Title: Gossypium hirsutum Glucose-6-phosphate isomerase (LOC107922074)

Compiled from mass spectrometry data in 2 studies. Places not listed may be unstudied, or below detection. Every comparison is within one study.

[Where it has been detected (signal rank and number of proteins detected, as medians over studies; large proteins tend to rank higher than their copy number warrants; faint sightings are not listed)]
pollen; rank 560 of 810 (1 study)
mature pollen; rank 1500 of 4400 (1 study)
pollen, binucleate microspore stage; rank 1900 of 4500 (1 study)
anther; rank 1700 of 3100 (1 study)
pollen, uninucleate microspore stage; rank 2100 of 4400 (1 study)
pollen, tetrad stage; rank 2400 of 4400 (1 study)